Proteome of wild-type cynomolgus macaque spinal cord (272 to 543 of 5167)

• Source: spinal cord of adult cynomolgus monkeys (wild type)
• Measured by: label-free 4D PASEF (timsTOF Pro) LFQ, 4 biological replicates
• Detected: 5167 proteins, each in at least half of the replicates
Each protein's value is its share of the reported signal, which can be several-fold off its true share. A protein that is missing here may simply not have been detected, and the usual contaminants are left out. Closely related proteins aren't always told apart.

gene name	protein name	amount (%)
NDUFS1	NADH-ubiquinone oxidoreductase 75 kDa subunit, mitochondrial	0.048
EGM_11608	Elongation factor Tu	0.048
EEF1A2	Eukaryotic translation elongation factor 1 alpha 2	0.048
PRDX3	Peroxiredoxin 3	0.047
ACTN1	Alpha-actinin-1	0.047
EGM_02919	Ubiquitin carboxyl-terminal hydrolase	0.047
NDUFV1	NADH dehydrogenase [ubiquinone] flavoprotein 1, mitochondrial	0.047
LLGL1	LLGL scribble cell polarity complex component 1	0.047
EGM_02649	Sulfurtransferase	0.046
GSTM5	Glutathione S-transferase	0.046
TCP1	T-complex protein 1 subunit alpha	0.046
CAPZB	F-actin-capping protein subunit beta	0.046
EGM_08764	Aquaporin-4	0.046
RAC1	small monomeric GTPase	0.046
FMNL2	Formin like 2	0.046
DEPDC5	DEP domain containing 5, GATOR1 subcomplex subunit	0.045
Q4R5H4	Brain cDNA, clone: QnpA-10189, similar to human dynamin 1-like (DNM1L), transcript variant 1	0.045
EPB41L1	Erythrocyte membrane protein band 4.1 like 1	0.045
TXNL1	Thioredoxin like 1	0.045
CCT5	T-complex protein 1 subunit epsilon	0.045
WARS1	Tryptophan--tRNA ligase, cytoplasmic	0.045
RAB6B	RAB6B, member RAS oncogene family	0.044
AP2B1	AP complex subunit beta	0.044
CCT6A	Chaperonin containing TCP1 subunit 6A	0.044
EGM_12126	Protein KNP-I	0.044
SLC25A3	Solute carrier family 25 member 3	0.044
GPX4	Glutathione peroxidase	0.044
A0A2K5TY19	Haptoglobin	0.044
BAG3	BAG cochaperone 3	0.043
MIF	Macrophage migration inhibitory factor	0.043
SYNJ1	phosphoinositide 5-phosphatase	0.043
PHYHIPL	Phytanoyl-CoA 2-hydroxylase interacting protein like	0.043
ADD3	Adducin 3	0.043
A0A2K5UFQ3	Succinate dehydrogenase [ubiquinone] flavoprotein subunit, mitochondrial	0.042
PACSIN1	Protein kinase C and casein kinase substrate in neurons protein 1	0.042
NAPA	Macaca fascicularis brain cDNA clone: QbsB-10961, similar to human N-ethylmaleimide-sensitive factor attachment protein,alpha (NAPA), mRNA, RefSeq: NM_003827.1	0.042
CLIC4	Chloride intracellular channel protein	0.042
SOD2	Superoxide dismutase [Mn], mitochondrial	0.042
RAP1A	small monomeric GTPase	0.042
MAP4	Microtubule-associated protein	0.042
MCM5	DNA replication licensing factor MCM5	0.042
RAB1A	RAB1A, member RAS oncogene family	0.041
ARF1	ADP-ribosylation factor 1	0.041
ACYP2	Acylphosphatase	0.041
EGM_04181	10 kDa heat shock protein, mitochondrial	0.041
SLC25A4	ADP/ATP translocase	0.041
GAP43	Neuromodulin	0.041
CCT2	T-complex protein 1 subunit beta	0.041
FBXO2	F-box protein 2	0.041
PHGDH	D-3-phosphoglycerate dehydrogenase	0.041
TRIM2	Tripartite motif-containing protein 5	0.04
EGM_05252	Ribonuclease inhibitor	0.04
MOBP	Macaca fascicularis brain cDNA clone: QbsB-10276, similar to human myelin-associated oligodendrocyte basic protein (MOBP), mRNA, RefSeq: NM_182934.1	0.04
OPA1	Dynamin-like 120 kDa protein, mitochondrial	0.04
GANAB	Neutral alpha-glucosidase AB	0.04
AVIL	Advillin	0.04
SEPTIN11	Septin-11	0.04
EGM_09986	AP-2 complex subunit alpha	0.039
CYB5R2	NADH-cytochrome b5 reductase	0.039
UBE2D1	Ubiquitin conjugating enzyme E2 D1	0.039
EGM_08156	ATP synthase subunit d, mitochondrial	0.039
RAN	GTP-binding nuclear protein Ran	0.039
KIF5B	Kinesin-like protein	0.039
EGM_05372	Pyruvate carboxylase	0.039
DNM3	dynamin GTPase	0.039
RHOG	Macaca fascicularis brain cDNA clone: QorA-10439, similar to human ras homolog gene family, member G (rho G) (RHOG), mRNA, RefSeq: NM_001665.2	0.039
MYO5A	Myosin VA	0.039
EGM_20611	Dihydrolipoyllysine-residue succinyltransferase component of 2-oxoglutarate dehydrogenase complex, mitochondrial	0.039
SERPINA3	Serpin family A member 3	0.039
SYN2	Synapsin II	0.039
ADH5	S-(hydroxymethyl)glutathione dehydrogenase	0.039
OGDH	2-oxoglutarate dehydrogenase complex component E1	0.039
RAP1B	Ras-related protein Rap-1b	0.039
EGM_05375	Spectrin beta chain	0.038
EGM_14557	Rap1 GTPase-GDP dissociation stimulator 1	0.038
LMNA	Lamin A/C	0.038
VAPA	Vesicle-associated membrane protein-associated protein A	0.038
EGM_21003	Purine nucleoside phosphorylase	0.038
EGM_18725	Synapsin I	0.038
EGM_14763	Fibrinogen C-terminal domain-containing protein	0.038
SLC1A3	Amino acid transporter	0.038
NDUFS3	NADH dehydrogenase [ubiquinone] iron-sulfur protein 3, mitochondrial	0.038
COX2	Cytochrome c oxidase subunit 2	0.038
PIN1	Peptidyl-prolyl cis-trans isomerase NIMA-interacting 1	0.037
ACTR3	Actin related protein 3	0.037
PDHA1	Pyruvate dehydrogenase E1 component subunit alpha, somatic form, mitochondrial	0.037
THY1	Thy-1 cell surface antigen	0.037
HSD17B10	17-beta hydroxysteroid dehydrogenase 10	0.037
EGM_01265	Astrocytic phosphoprotein PEA-15	0.037
CADPS	Calcium dependent secretion activator	0.037
I7GBW0	Macaca fascicularis brain cDNA clone: QflA-17613, similar to human microtubule-associated protein 6 (MAP6), mRNA, RefSeq: XM_166256.7	0.036
EGM_03418	Dynactin subunit 2	0.036
RDX	Radixin	0.036
CAPZA2	F-actin-capping protein subunit alpha-2	0.036
SH3GL2	SH3 domain containing GRB2 like 2, endophilin A1	0.036
EGM_06680	Ras-related protein Rab-14	0.036
GNAQ	G protein subunit alpha q	0.036
EGM_07600	Myosin-Id	0.036
CCT7	T-complex protein 1 subunit eta	0.036
EGM_14825	Neuronal membrane glycoprotein M6-a	0.036
IGSF8	Immunoglobulin superfamily member 8	0.036
EGM_06767	Choline transporter-like protein	0.036
LRPPRC	Leucine rich pentatricopeptide repeat containing	0.036
EGM_00739	Guanine nucleotide-binding protein subunit gamma	0.035
EGM_19859	Glutathione S-transferase	0.035
UBE2N	Ubiquitin-conjugating enzyme E2 N	0.035
MACF1	Microtubule actin crosslinking factor 1	0.035
STMN1	Stathmin	0.035
APOA1	Apolipoprotein A-I	0.035
DYNLL2	Dynein light chain	0.035
FLNB	Filamin B	0.035
NDRG2	Protein NDRG2	0.035
KPNB1	Karyopherin subunit beta 1	0.034
TAGLN3	Transgelin-3	0.034
EGM_20643	Ig-like domain-containing protein	0.034
PAFAH1B1	Platelet-activating factor acetylhydrolase IB subunit alpha	0.034
EGM_01118	Protein S100	0.034
NCDN	Neurochondrin	0.034
A0A7N9CZ28	Tubulin/FtsZ GTPase domain-containing protein	0.034
EGM_09124	Perilipin	0.033
GNA13	G protein subunit alpha 13	0.033
PGD	6-phosphogluconate dehydrogenase, decarboxylating	0.033
FAHD2A	Fumarylacetoacetate hydrolase domain containing 2A	0.033
ATP6V0A1	V-type proton ATPase subunit a	0.033
EHD3	EH domain containing 3	0.033
NTM	Neurotrimin	0.033
OXR1	Oxidation resistance 1	0.033
SLC3A2	Solute carrier family 3 member 2	0.032
CYB5R3	NADH-cytochrome b5 reductase 3	0.032
DBN1	Drebrin 1	0.032
Q4R5N5	Serine/threonine-protein phosphatase	0.032
CACYBP	Calcyclin-binding protein	0.032
NNT	proton-translocating NAD(P)(+) transhydrogenase	0.032
RTN3	Reticulon	0.032
EGM_11976	Synaptic vesicle membrane protein VAT-1-like protein-like protein	0.032
ATP5PO	ATP synthase subunit O, mitochondrial	0.031
SLC25A12	Solute carrier family 25 member 12	0.031
RUFY3	RUN and FYVE domain containing 3	0.031
CTNNB1	Catenin beta 1	0.031
EGM_12678	Heterogeneous nuclear ribonucleoproteins A2/B1	0.031
EGM_08280	Protein disulfide-isomerase	0.031
STAT3	Signal transducer and activator of transcription	0.031
AKR1C1	Aldo-keto reductase family 1 member C1	0.031
EXOC7	Exocyst complex component 7	0.031
IDH1	Isocitrate dehydrogenase	0.031
EGM_10001	Myosin motor domain-containing protein	0.031
G7PJP1	Prohibitin	0.031
EGM_03978	Ermin	0.031
CALM3	EF-hand domain-containing protein	0.031
GNAS	Guanine nucleotide-binding protein G(s) subunit alpha	0.03
SEPTIN4	Septin-4	0.03
PFKL	ATP-dependent 6-phosphofructokinase	0.03
EGM_02347	Actin-depolymerizing factor	0.03
ATL1	Atlastin-1	0.03
STRAP	Serine/threonine kinase receptor associated protein	0.03
EGM_09258	Choline transporter-like protein	0.03
EGM_16912	Serpin domain-containing protein	0.03
HAGH	Hydroxyacylglutathione hydrolase, mitochondrial	0.03
TXNRD1	thioredoxin-disulfide reductase	0.03
CD81	CD81 molecule	0.03
HMGB1	High mobility group protein B1	0.03
EGM_20976	BM88 antigen	0.03
EGM_16033	Talin-2	0.029
CYRIB	CYFIP related Rac1 interactor B	0.029
CS	Citrate synthase	0.029
GNAI1	G protein subunit alpha i1	0.029
AP2M1	AP-2 complex subunit mu	0.029
UGP2	UTP--glucose-1-phosphate uridylyltransferase	0.029
CCT4	T-complex protein 1 subunit delta	0.029
EGM_07395	V-SNARE coiled-coil homology domain-containing protein	0.029
CAPN1	Calpain-1 catalytic subunit	0.029
PCBP1	Poly(rC) binding protein 1	0.029
A0A2K5VNF3	Pyruvate kinase	0.029
ATP2A2	Calcium-transporting ATPase	0.028
ANLN	Anillin, actin binding protein	0.028
ADD2	Adducin 2	0.028
LCP1	Lymphocyte cytosolic protein 1	0.028
CSAD	Cysteine sulfinic acid decarboxylase	0.028
HNRNPK	Heterogeneous nuclear ribonucleoprotein K	0.028
FABP3	Fatty acid binding protein 3	0.028
ACTR2	Actin related protein 2	0.028
EGM_12571	Amphiphysin	0.028
PPP1CA	Serine/threonine-protein phosphatase	0.028
COPS4	COP9 signalosome complex subunit 4	0.027
RAB7A	RAB7A, member RAS oncogene family	0.027
A0A2K5WMF8	Eukaryotic translation initiation factor 5A	0.027
ACTR1A	Alpha-centractin	0.027
DNM2	dynamin GTPase	0.027
EGM_10293	CN hydrolase domain-containing protein	0.027
CYC1	Cytochrome c1	0.027
HSD17B12	Very-long-chain 3-oxoacyl-CoA reductase	0.027
FLOT1	Flotillin	0.027
VCL	Vinculin	0.027
ALDH3A2	Aldehyde dehydrogenase family 3 member A2	0.027
ACAT1	Acetyl-CoA acetyltransferase 1	0.027
ALDH6A1	Aldehyde dehydrogenase 6 family member A1	0.027
HADHA	enoyl-CoA hydratase	0.027
SUCLG1	Succinate--CoA ligase	0.027
MAPRE3	Microtubule associated protein RP/EB family member 3	0.026
CDC42	Cell division control protein 42 homolog	0.026
I7GHN9	Glycine--tRNA ligase	0.026
EGM_18330	ATP synthase membrane subunit K, mitochondrial	0.026
PSMD2	26S proteasome non-ATPase regulatory subunit 2	0.026
EGM_17411	Elongin-C	0.026
EGM_17868	Phosphatidylinositol-5-phosphate 4-kinase type-2 alpha	0.026
NAP1L4	Nucleosome assembly protein 1 like 4	0.026
HINT1	Histidine triad nucleotide binding protein 1	0.026
I7G4Q2	Macaca fascicularis brain cDNA clone: QtrA-18223, similar to human tropomyosin 4 (TPM4), mRNA, RefSeq: NM_003290.1	0.026
CTNNA3	Catenin alpha 3	0.026
EGM_00624	nucleoside-diphosphate kinase	0.025
A0A2K5V7N6	Macaca fascicularis brain cDNA clone: QorA-13833, similar to human aldehyde dehydrogenase 9 family, member A1 (ALDH9A1), mRNA, RefSeq: NM_000696.2	0.025
EGM_14762	Fibrinogen alpha chain	0.025
ABLIM1	Actin binding LIM protein 1	0.025
GRK5	G protein-coupled receptor kinase	0.025
LGI3	Leucine-rich repeat LGI family member 3	0.025
PLCD1	Phosphoinositide phospholipase C	0.025
EGM_12847	MARVEL domain-containing protein	0.025
VAPB	Macaca fascicularis brain cDNA clone: QflA-18917, similar to human VAMP (vesicle-associated membrane protein)-associatedprotein B and C (VAPB), mRNA, RefSeq: NM_004738.3	0.025
EGM_08211	Septin-type G domain-containing protein	0.025
EEF1G	Elongation factor 1-gamma	0.025
CNTNAP1	Contactin associated protein 1	0.025
SLC25A5	ADP/ATP translocase	0.025
EEA1	Early endosome antigen 1	0.024
MAP6	Microtubule associated protein 6	0.024
EGM_02361	D-aminoacyl-tRNA deacylase	0.024
ASPA	Aspartoacylase	0.024
PPA1	Inorganic pyrophosphatase	0.024
IGKC	Immunoglobulin kappa constant	0.024
EGM_01859	Cysteine string protein	0.024
EGM_18497	Enoyl-CoA hydratase, mitochondrial	0.024
CFL2	Cofilin 2	0.024
EGM_15357	Long-chain-fatty-acid--CoA ligase	0.024
G7PDB2	Macaca fascicularis brain cDNA clone: QflA-16208, similar to human leucine rich repeat containing 14 (LRRC14), mRNA, RefSeq: NM_014665.1	0.024
DECR1	2,4-dienoyl-CoA reductase 1	0.024
ANXA7	Annexin A7	0.024
TUBB	Tubulin beta chain	0.024
EGM_19928	3-ketoacyl-CoA thiolase, mitochondrial	0.024
AP2A2	AP-2 complex subunit alpha	0.024
G7NZX1	N-acyl-aliphatic-L-amino acid amidohydrolase	0.024
NDUFA9	NADH:ubiquinone oxidoreductase subunit A9	0.024
ETFB	Electron transfer flavoprotein subunit beta	0.024
BCAP31	B-cell receptor-associated protein	0.024
ARRB1	Arrestin beta 1	0.024
PTPRZ1	protein-tyrosine-phosphatase	0.024
LSAMP	Limbic system associated membrane protein	0.023
EGM_02645	Parvalbumin	0.023
DIXDC1	Dihydrolipoamide acetyltransferase component of pyruvate dehydrogenase complex	0.023
EGM_09529	Cytochrome b-c1 complex subunit Rieske, mitochondrial	0.023
COTL1	Coactosin like F-actin binding protein 1	0.023
SUSD2	Sushi domain containing 2	0.023
HSPA4L	Heat shock protein family A (Hsp70) member 4 like	0.023
EGM_19874	CAP-Gly domain-containing protein	0.023
RTN4RL2	Reticulon 4 receptor like 2	0.023
MAP2K1	Mitogen-activated protein kinase kinase 1	0.023
OLA1	Obg-like ATPase 1	0.023
DNAJC6	DnaJ heat shock protein family (Hsp40) member C6	0.023
A0A7N9IEZ4	ACB domain-containing protein	0.023
MGST3	Macaca fascicularis brain cDNA clone: QmoA-11786, similar to human microsomal glutathione S-transferase 3 (MGST3), mRNA, RefSeq: NM_004528.2	0.023
SERPINB1	Serpin family B member 1	0.023
PREP	Prolyl endopeptidase	0.023
DYNC1LI2	Cytoplasmic dynein 1 light intermediate chain 2	0.023
COX6C	Cytochrome c oxidase subunit 6C	0.023
CTSD	Cathepsin D	0.022
EGM_10294	Mitochondrial import receptor subunit TOM70	0.022
PDHB	Pyruvate dehydrogenase E1 component subunit beta	0.022
PTPA	Serine/threonine-protein phosphatase 2A activator	0.022
EGM_14577	Serine/threonine-protein phosphatase	0.022
PITPNA	Phosphatidylinositol transfer protein alpha	0.022
SORD	Sorbitol dehydrogenase	0.022
NDUFA4	Cytochrome c oxidase subunit NDUFA4	0.022
EGM_07828	Phosphatidylinositol-5-phosphate 4-kinase type-2 beta	0.022
CCDC32	Coiled-coil domain containing 32	0.022